## pygb (Alpha-1,4 glucan phosphorylase), Danio rerio

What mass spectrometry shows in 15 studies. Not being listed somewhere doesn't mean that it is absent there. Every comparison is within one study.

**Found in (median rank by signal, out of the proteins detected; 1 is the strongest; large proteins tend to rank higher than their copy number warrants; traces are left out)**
  ventricle  no. 220 of 5000 (1 study)
  atrium  no. 280 of 5300 (1 study)
  gastrointestinal tract  no. 210 of 1700 (1 study)
  sperm  no. 380 of 4700 (1 study)
  heart atrium  no. 180 of 830 (1 study)
  embryo  no. 610 of 5700 (2 studies, 120 to 1100)
  heart  no. 330 of 1200 (1 study)
  larva  no. 710 of 3700 (2 studies, 350 to 1100)
  gut  no. 300 of 480 (1 study)
  larval trunk  no. 1200 of 5700 (1 study)
  eye  no. 870 of 2700 (1 study)
  PAC2 cells  no. 1700 of 6400 (1 study)
  liver  no. 1800 of 5200 (1 study)
  endothelial cells  no. 1200 of 2000 (1 study)

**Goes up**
  day 14 (stationary phase) vs day 8 (exponential phase) — zebrafish PAC2 embryonic cell line cultured cells — 1.5× (n=4)
  day 28 (late stationary phase) vs day 4 (early exponential phase) — zebrafish PAC2 embryonic cell line cultured cells — 2.7× (n=3)
  day 18 (early stationary phase) vs day 7 (mid-exponential phase) — zebrafish PAC2 embryonic cell line cultured cells — 2.3× (n=3)